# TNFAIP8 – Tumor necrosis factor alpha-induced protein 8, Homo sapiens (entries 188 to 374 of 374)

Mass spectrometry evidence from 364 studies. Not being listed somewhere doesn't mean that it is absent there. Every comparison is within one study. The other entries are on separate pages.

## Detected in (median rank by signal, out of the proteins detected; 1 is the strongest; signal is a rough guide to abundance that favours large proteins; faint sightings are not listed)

SNU-C5 cells | #4200 of 8000 (1 study)
Kasumi-1 cells | #3600 of 5900 (1 study)
A431 cells | #3600 of 6200 (2 studies, 2400 to 4900)
breast tumor | #3800 of 6700 (1 study)
urothelial cells (Homo sapiens with BK polyomavirus) | #4100 of 7500 (1 study)
PC-3 cells | #3900 of 7000 (2 studies, 3700 to 4100)
Ewing sarcoma cells | #4000 of 7300 (1 study)
SNU-C5 cells (Homo sapiens with Escherichia coli) | #4500 of 9100 (1 study)
bronchial epithelial cells (Homo sapiens with Severe acute respiratory syndrome coronavirus 2) | #3400 of 5400 (1 study)
A549 cells (Homo sapiens with Severe acute respiratory syndrome coronavirus 2) | #3700 of 6000 (2 studies, 2900 to 4400)
urothelial cells | #4100 of 7500 (1 study)
jejunal mucosa | #3800 of 6400 (1 study)
myocardium | #3700 of 6000 (1 study)
Calu-3 cells (Homo sapiens with Severe acute respiratory syndrome coronavirus 2) | #4100 of 7400 (1 study)
HaCaT cells (Homo sapiens with Human alphaherpesvirus 1) | #3700 of 5800 (1 study)
RCC4 cells | #3900 of 6300 (1 study)
colorectal tumor | #4900 of 10000 (1 study)
cancer-associated fibroblasts | #3900 of 6400 (1 study)
A549 cells (Homo sapiens with Influenza A virus) | #4100 of 7100 (2 studies, 3500 to 4800)
hTERT RPE-1 cells | #4300 of 7800 (2 studies, 4100 to 4600)
bronchial epithelial cells (Homo sapiens with Severe acute respiratory syndrome-related coronavirus) | #3600 of 5400 (1 study)
giant cell tumor of bone cells | #4200 of 7000 (1 study)
cultured cancer cells | #4500 of 8300 (1 study)
LPS141 cells | #4500 of 8200 (1 study)
HCT116 cells | #4300 of 7300 (4 studies, 3700 to 6200)
SKOV3-IP1 cells | #4000 of 6300 (1 study)
Ishikawa cells | #4200 of 6800 (1 study)
bronchial epithelial cells | #3700 of 5500 (1 study)
GP2d cells | #4100 of 6700 (1 study)
NCI-H1568 cells | #4300 of 7200 (1 study)
HAP1 cells | #4800 of 9000 (2 studies, 3800 to 5800)
TEX cells | #4200 of 6800 (1 study)
dermal fibroblasts | #3900 of 5800 (3 studies, 3400 to 4100)
induced pluripotent stem cells | #4500 of 7900 (3 studies, 3600 to 5400)
iPSC-derived midbrain progenitor cells | #4200 of 6700 (1 study)
cerebral organoids | #4400 of 7300 (2 studies, 4100 to 4700)
skin organoid epidermis | #4300 of 7100 (1 study)
NCI-H1975 cells | #4600 of 7900 (1 study)
SUM159PT cells | #4400 of 7200 (1 study)
EBC-1 cells | #4400 of 7100 (1 study)
valve interstitial cells | #4600 of 7600 (1 study)
osteosarcoma cells | #4400 of 7100 (1 study)
HEK293 cells | #4800 of 8200 (5 studies, 4100 to 7200)
HT-29 cells | #5000 of 9100 (3 studies, 3000 to 6400)
OECM-1 cells | #4300 of 6700 (1 study)
1321N1 cells | #5500 of 11000 (1 study)
Huh7 cells | #5400 of 10000 (2 studies, 4300 to 6600)
KG-1 cells | #4100 of 6000 (1 study)
fibroblasts (Homo sapiens with Human betaherpesvirus 5) | #4400 of 6900 (1 study)
DLD-1 cells | #5200 of 9300 (2 studies, 4800 to 5600)
kidney tubular epithelial cells | #5200 of 9200 (1 study)
bone marrow mesenchymal stem cells | #4600 of 7100 (1 study)
JJN-3 cells | #5000 of 8400 (1 study)
midbrain organoids | #4300 of 6300 (1 study)
KM12SM cells | #4500 of 6700 (1 study)
SaOS-2 cells | #4600 of 7000 (1 study)
jejunal enteroids | #4500 of 6700 (1 study)
enteroids | #4400 of 6300 (1 study)
RC-K8 cells | #4900 of 7800 (1 study)
iPSC-derived cardiac cells | #4600 of 6800 (1 study)
HFFF-TERT fibroblasts (Homo sapiens with Vaccinia virus) | #4700 of 7200 (1 study)
SEM cells | #5100 of 8100 (1 study)
AsPC-1 cells | #4700 of 6700 (1 study)
GAMG cells | #4900 of 7400 (1 study)
BLM cells | #5100 of 7700 (1 study)
T-REx-293 cells | #5500 of 8900 (1 study)
U-87 MG cells | #5000 of 7400 (1 study)
MCF7 cells | #5100 of 7600 (2 studies, 4500 to 5700)
articular chondrocytes | #5000 of 7200 (1 study)
SH-SY5Y cells | #5400 of 8400 (3 studies, 4000 to 6300)
MCF10A cells | #5100 of 7400 (3 studies, 2600 to 5800)
SK-MEL-147 cells | #5300 of 8000 (1 study)
HMC3 cells | #5500 of 8200 (1 study)
TT cells | #5400 of 8100 (1 study)
embryonic stem cells | #5800 of 9000 (1 study)
SK-MEL-28 cells | #6400 of 11000 (1 study)
PANC-1 cells | #5600 of 8200 (2 studies, 5300 to 6000)
LS180 cells | #6600 of 11000 (1 study)
PSN1 cells | #6000 of 8900 (1 study)
Merkel cell carcinoma xenograft tumor (Homo sapiens with Mus musculus) | #7100 of 11000 (1 study)

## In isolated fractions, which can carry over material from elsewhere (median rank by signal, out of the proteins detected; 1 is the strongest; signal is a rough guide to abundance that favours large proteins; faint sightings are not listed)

C91/PL cells, virions (Homo sapiens with Human T-lymphotropic virus 1) | #360 of 2100 (1 study)
blood plasma, extracellular vesicles | #320 of 1400 (2 studies, 200 to 450)
THP-1 cells, culture medium | #500 of 2000 (1 study)
MOLM-14 cells, extracellular vesicles | #820 of 2800 (1 study)
IMR-90 cells, soluble fraction | #1800 of 7100 (1 study)

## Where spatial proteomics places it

cytosol | HEK293 cells, SGBS adipocytes, SGBS preadipocytes
cytosol, including cytoskeleton | HCC827 cells, NCI-H322 cells

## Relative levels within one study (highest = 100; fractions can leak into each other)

haematopoietic and lymphoid cancer cell lines 100, urinary tract cancer cells 52, kidney cancer cell lines 52, stomach cancer cell lines 49, down to endometrium cancer cell lines 16
BT-549 cells 100, HCC1187 cells 55, HCC1569 cells 40, HCC70 cells 34, down to SK-BR-3 cells 19
BT-549 cells 100, HCC1937 cells 45, MDA-MB-231 cells 40, MDA-MB-468 cells 38, down to MDA-MB-453 cells 24
HT-29 cells 100, induced pluripotent stem cells 33, RKO cells 24
SD-1 cells 100, ML-2 cells 70, MM6 cells 69, Mono-Mac-6 cells 67, down to MV4-11 cells 4
CCRF-SB cells 100, SUP-B15 cells 85, KOPN-8 cells 83, COG-LL-356h cells 82, down to COG-LL-394h cells 4
COR-L24 cells 100, TT cells 38, SU.86.86 cells 14, KYSE-270 cells 5
Jurkat cells 100, CAL-33 cells 28, SK-N-AS cells 13, HEK293T cells 11
Jurkat cells 100, K562 cells 31, LPS141 cells 28, NCI-H1975 cells 24, down to MCF7 cells 9
HPAC cells 100, Panc 10.05 cells 19, AsPC-1 cells 19, PANC-1 cells 6, down to SW1990 cells 4
NOMO-1 cells 100, K562 cells 20, MOLM-16 cells 13

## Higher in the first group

bleomycin (60 ug/mL, 72 h) vs DMSO control [human A549 lung adenocarcinoma cells]: 1.5-fold (n=5)
cisplatin vs dimethylformamide vehicle [human A549 lung carcinoma cells]: 1.8-fold (n=5)
doxycycline-induced EWSR1-FLI1 knockdown vs untreated [human A673 Ewing sarcoma cells with doxycycline-inducible EWSR1-FLI1 shRNA]: 2.4-fold (n=3)
triple-negative breast tumor vs matched adjacent non-tumor tissue [surgically resected breast tissue from patients with triple-negative breast cancer]: 1.7-fold (n=9)
iTreg vs Th0 polarization, both at 5 days [human CD4+ T cells isolated from blood and cultured in vitro]: 1.3-fold (n=3)
embryoid bodies vs iPSCs [embryoid bodies differentiated from human hi12 iPSCs vs human hi12 induced pluripotent stem cells]: 1.5-fold (n=3)
embryoid body differentiation vs undifferentiated stem cells [embryoid bodies differentiated from human HS980 embryonic stem cells vs human HS980 embryonic stem cells]: 1.7-fold (n=3)
doxycycline-induced EWSR1-FLI1 knockdown vs untreated [human EW-1 Ewing sarcoma cells with doxycycline-inducible EWSR1-FLI1 shRNA]: 1.8-fold (n=3)
HSV-1 infection 36 h vs 0 h [human gingival fibroblasts cultured in vitro]: 1.5-fold (n=3)
HSV-1 infection 72 h vs 0 h [human gingival fibroblasts cultured in vitro]: 1.6-fold (n=3)
5 µM FRB44 vs untreated [patient-derived GNS166 glioma stem cells cultured as adherent neural stem cell cultures]: 1.7-fold (n=4)
5 µM FRB56 vs untreated [patient-derived GNS166 glioma stem cells cultured as adherent neural stem cell cultures]: 1.6-fold (n=4)
TGFB1 (10 ng/mL, 48 h) vs untreated [human HCCLM3 hepatocellular carcinoma cells]: 4.2-fold (n=3)
chronic heat stress 39 °C for 4 days vs 37 °C, Hsp90α knockout [human HEK293T cells]: 1.6-fold (n=3)
chronic heat stress 39 °C for 4 days vs 37 °C, Hsp90β knockout [human HEK293T cells]: 1.6-fold (n=3)
follistatin vs untreated [human embryonic stem cell-derived skeletal muscle myotubes (GENEA016 line) differentiated in culture]: 1.8-fold (n=3)
venetoclax-azacitidine resistant subline vs parental [human HL-60 acute myeloid leukemia cells]: 2-fold (n=4)
miR-940 overexpression vs control pre-miR transfection [human HT-1080 fibrosarcoma cells]: 1.6-fold (n=4)
Inflachromene (5 days) vs untreated [proliferative early-passage human IMR90 lung fibroblasts]: 1.7-fold (n=3)
day 60 vs day 5 of maturation, wild type [human iPSC-derived cardiomyocytes]: 6.6-fold (n=3)
day 60 vs day 5 of maturation, cTnC D65A mutant [human iPSC-derived cardiomyocytes]: 12-fold (n=3)
IFNγ plus LPS (48 h) vs untreated [macrophages differentiated from human induced pluripotent stem cells]: 4.6-fold (n=3)
IFNγ plus LPS vs IL-4 (48 h) [macrophages differentiated from human induced pluripotent stem cells]: 4.3-fold (n=3)
CTL019 CAR-T cells (3 days) vs no CAR-T cells, non-targeting control [human JeKo-1 mantle cell lymphoma cells with CRISPR activation]: 3.7-fold (n=3)
PMA vs untreated, in SNORD98-inactivated cells [human K562 cells with SNORD98 gene inactivated]: 2.7-fold (n=4)
PUM2 siRNA vs non-targeting siRNA [human KGN granulosa tumor cells]: 4.4-fold (n=3)
polyomavirus BK nephropathy vs stable graft function control [formalin-fixed paraffin-embedded kidney transplant biopsies from patients]: quantified only in BK nephropathy (n=5, technical repeats)
10 nM R1881 vs ethanol vehicle [human LNCaP cells grown in charcoal-stripped serum medium]: 2.2-fold (n=3)
TGF-β1 vs untreated [human LX-2 hepatic stellate cell line lysates]: 1.7-fold (n=6)
stimulation (anti-CD3/CD28, IL-12, IL-18, 18 h) vs IL-2 only [IL-2 expanded human MAIT cells isolated from blood and cultured]: 2-fold (n=4)
FGF2 (24 h) vs control [human MCF-7 breast cancer cells]: quantified only in FGF2 24 h (n=3)
FGF4 (24 h) vs control [human MCF-7 breast cancer cells]: quantified only in FGF4 24 h (n=3)
radioresistant vs parental (radiosensitive) [human MDA-MB-231 triple-negative breast cancer cells]: 1.6-fold (n=3)
doxycycline-induced EWSR1-FLI1 knockdown vs untreated [human MHH-ES-1 Ewing sarcoma cells with doxycycline-inducible EWSR1-FLI1 shRNA]: 2.4-fold (n=3)
day 10 vs day 1 of differentiation, with IGF1 [primary human myotubes differentiated in culture from skeletal muscle myoblasts in serum-free medium]: 1.8-fold (n=4)
RMC-7977 (168 h) vs DMSO [human PANC-1 pancreatic cancer cells]: 1.6-fold (n=3)
pancreatic ductal adenocarcinoma vs normal [formalin-fixed paraffin-embedded pancreas tissue from people]: 2.3-fold (n=9)
doxycycline-induced EWSR1-FLI1 knockdown vs untreated [human POE Ewing sarcoma cells with doxycycline-inducible EWSR1-FLI1 shRNA]: 1.5-fold (n=3)
doxycycline-induced EWSR1-FLI1 knockdown vs untreated [human RD-ES Ewing sarcoma cells with doxycycline-inducible EWSR1-FLI1 shRNA]: 2-fold (n=3)
periprosthetic joint infection vs non-infectious arthroplasty failure [sonicate fluid from arthroplasty components removed at revision surgery from people]: 2.8-fold (n=24)
doxycycline-induced EWSR1-FLI1 knockdown vs untreated [human TC-32 Ewing sarcoma cells with doxycycline-inducible EWSR1-FLI1 shRNA]: 1.6-fold (n=3)
TNF plus cycloheximide (4 h) vs before treatment [culture supernatant of human THP-1 cells]: 2.1-fold (n=4)
LPS + IFNγ (48 h) vs PBS control [PMA-differentiated human THP-1 macrophages]: 5.7-fold (n=4)
TBXT-inhibiting DARPin D4 vs control DARPin E3_5, both with non-targeting sgRNA [human UM-Chor1 chordoma cells expressing Cas9]: 1.6-fold (n=3)
TBXT-inhibiting DARPin D4 vs control DARPin E3_5, both with IGFBP3 knockout [human UM-Chor1 chordoma cells expressing Cas9]: 2-fold (n=3)
etoposide-resistant WERI-ETOR vs parental WERI-RB1 [human WERI-RB1 retinoblastoma cells]: 1.5-fold (n=5)

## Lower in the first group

22Rv1 prostate cancer cells vs benign RWPE-1 cells, both in MEM [human 22Rv1 prostate cancer cells vs human RWPE-1 benign prostate epithelial cells]: quantified only in RWPE-1 MEM (n=3)
ITM2B knockdown vs control [migrasomes purified from human 786-O renal carcinoma cells]: 1.6-fold (n=3)
DZNep vs vehicle, mock-infected [human A549-ACE2 cells]: 1.6-fold (n=4)
EBV infection (2 days) vs uninfected [primary B cells isolated from human peripheral blood and cultured]: 1.7-fold (n=3)
EBV infection (4 days) vs uninfected [primary B cells isolated from human peripheral blood and cultured]: 2.3-fold (n=3)
EBV infection (7 days) vs uninfected [primary B cells isolated from human peripheral blood and cultured]: 2.2-fold (n=3)
EBV infection (14 days) vs uninfected [primary B cells isolated from human peripheral blood and cultured]: 2.3-fold (n=3)
EBV infection (28 days) vs uninfected [primary B cells isolated from human peripheral blood and cultured]: 2.8-fold (n=3)
ARDS vs healthy control [sorted CD14++CD16- classical blood monocytes of adults]: 9.3-fold (n=4)
TWS119 (7 µmol/L) vs DMSO [chronically stimulated human primary CD8+ T cells expanded in culture]: 1.5-fold (n=3)
48 h after BCR stimulation vs before stimulation [primary chronic lymphocytic leukemia B cells from peripheral blood of patients, cultured ex vivo]: 1.6-fold (n=6)
BRG1 knockout after 8 months vs early time point [human HCT116 colorectal cancer cells]: 1.4-fold (n=2)
HBO1 overexpression vs empty vector [human HEK293T cells]: quantified only in vector control (n=3)
HCMV infection (72 h) vs mock, in wild-type cells [human HFF-1 foreskin fibroblasts]: 2.5-fold (n=4)
day 1 vs day 0 of neuronal differentiation [H9 human embryonic stem cells differentiating into induced neurons by NGN2 induction]: 1.3-fold (n=2)
day 2 vs day 0 of neuronal differentiation [H9 human embryonic stem cells differentiating into induced neurons by NGN2 induction]: 1.5-fold (n=2)
day 4 vs day 0 of neuronal differentiation [H9 human embryonic stem cells differentiating into induced neurons by NGN2 induction]: 1.5-fold (n=2)
day 6 vs day 0 of neuronal differentiation [H9 human embryonic stem cells differentiating into induced neurons by NGN2 induction]: 1.3-fold (n=2); this study has 3 more such comparisons
LNCaP prostate cancer cells vs benign RWPE-1 cells, both in MEM [human LNCaP prostate cancer cells vs human RWPE-1 benign prostate epithelial cells]: 2.7-fold (n=3)
compound T (48 h) vs DMSO [human LNCaP cells]: 1.7-fold (n=3)
M1 macrophages vs monocytes [monocyte-derived myeloid cells from healthy human blood donors vs monocytes from healthy human blood donors]: 4.5-fold (n=3)
M2 macrophages vs monocytes [monocyte-derived myeloid cells from healthy human blood donors vs monocytes from healthy human blood donors]: 4.9-fold (n=3)
M2a vs M1 polarization, both in 3D collagen gel [human macrophages cultured on type I collagen]: 5-fold (n=2)
palbociclib (7 days) vs DMSO, in serum-containing medium [human MDA-MB-231 breast cancer cells]: 1.7-fold (n=2)
palbociclib (7 days) vs DMSO, serum-free medium for the last 24 h [human MDA-MB-231 breast cancer cells]: 1.7-fold (n=3)
MDA-MB-231 triple-negative breast cancer cells vs non-tumorigenic MCF-10A cells [human MDA-MB-231 breast cancer cells vs human MCF-10A breast epithelial cells]: 4.5-fold (n=9)
doxycycline-induced CDS2 knockout vs DMSO vehicle [human OMM2.5 uveal melanoma cells expressing Cas9 with a doxycycline-inducible CDS2 sgRNA]: 1.4-fold (n=3)
PC3 prostate cancer cells vs benign RWPE-1 cells, both in MEM [human PC3 prostate cancer cells vs human RWPE-1 benign prostate epithelial cells]: 2.9-fold (n=3)
rosiglitazone vs DMSO (8 days) [in vitro differentiated human SGBS adipocytes]: 1.6-fold (n=3)
differentiation for 10 days vs undifferentiated, wild type [human SH-SY5Y neuroblastoma cells]: 1.8-fold (n=3)
leiomyosarcoma vs undifferentiated pleomorphic sarcoma [formalin-fixed paraffin-embedded soft tissue sarcoma tumours from patients]: 1.7-fold (n=10)
MZ1-resistant vs parental [human SUM159 breast cancer cells]: 3.8-fold (n=4)
prostratin vs untreated [human U1 promonocytic cells latently infected with HIV-1]: 1.3-fold (n=3)

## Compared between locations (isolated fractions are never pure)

nucleus vs cytosol, resting cells [Homo sapiens CD4+ T cells]: 4.1-fold lower (n=3)
membrane/organelle fraction vs cytosol, resting cells [Homo sapiens CD4+ T cells]: 1.8-fold lower (n=3)
fibroblasts vs iPSCs [Homo sapiens]: 1.5-fold higher (n=3)
nuclear fraction vs cytoplasmic fraction [Homo sapiens HEK293F cells]: quantified only in cytoplasm input (n=4)
HT-29 cells vs iPSCs [Homo sapiens]: 3-fold higher (n=3)
30,000 g pellet vs 10,000 g pellet [extracellular vesicles from conditioned medium of human Jurkat cells]: 2.4-fold higher (n=3)
100,000 g pellet vs 10,000 g pellet [extracellular vesicles from conditioned medium of human Jurkat cells]: 2-fold higher (n=3)
fibroblast-like synoviocytes vs mesenchymal stromal cells [Homo sapiens]: 3-fold higher (n=5)

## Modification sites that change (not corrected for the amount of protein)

S3 phosphorylation (O95379): 2 µM rosiglitazone vs solvent control [differentiated human SGBS adipocytes at day 12]: 2.4-fold lower (n=4)
S3 phosphorylation (O95379): differentiated adipocytes (solvent) vs preadipocytes [differentiated human SGBS adipocytes at day 12 vs human SGBS preadipocytes]: 5.2-fold higher (n=4)